== Thioredoxin reductase 1, cytoplasmic (TXNRD1), Bos taurus [O62768] ==

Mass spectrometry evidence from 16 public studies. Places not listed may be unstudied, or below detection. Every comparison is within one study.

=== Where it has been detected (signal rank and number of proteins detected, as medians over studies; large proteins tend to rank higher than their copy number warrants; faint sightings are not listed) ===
- granulosa cells	#300 of 4100 (1 study)
- myoblasts	#340 of 4800 (1 study)
- rumen wall	#140 of 560 (1 study)
- rumen epithelium	#390 of 3000 (1 study)
- kidney	#690 of 5200 (1 study)
- endometrial epithelial cells	#410 of 1700 (1 study)
- submandibular gland	#690 of 3100 (1 study)
- liver	#370 of 720 (1 study)
- peripheral blood lymphocytes	#600 of 1900 (1 study)
- milk somatic cells	#560 of 1500 (1 study)
- MDBK cells (Bos taurus with Caprine alphaherpesvirus 1)	#850 of 3100 (1 study)
- MDBK cells	#870 of 3100 (1 study)
- vitreous humor	#680 of 1200 (1 study)
- anterior pituitary	#1200 of 3800 (1 study)
- sperm	#920 of 2100 (2 studies, 690 to 1200)
- arcuate nucleus	#1400 of 4300 (1 study)
- testis	#2100 of 4400 (1 study)

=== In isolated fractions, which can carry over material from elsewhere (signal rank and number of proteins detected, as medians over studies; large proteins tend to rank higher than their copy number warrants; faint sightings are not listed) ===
- seminal plasma, extracellular vesicles	#490 of 1800 (1 study)